== A0ABI7YC12 (60 kDa heat shock protein, mitochondrial), Felis catus ==

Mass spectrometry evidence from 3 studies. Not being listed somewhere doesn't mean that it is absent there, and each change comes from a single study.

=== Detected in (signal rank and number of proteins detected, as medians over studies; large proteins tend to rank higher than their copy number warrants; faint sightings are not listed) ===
  renal cortex — no. 8 of 2600 (1 study)
  renal medulla — no. 15 of 2400 (1 study)
  brain — no. 17 of 1300 (1 study)

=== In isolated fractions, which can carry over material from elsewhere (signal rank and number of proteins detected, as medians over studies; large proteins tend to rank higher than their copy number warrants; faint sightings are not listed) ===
  kidney, amyloid fibril extract — no. 30 of 390 (1 study)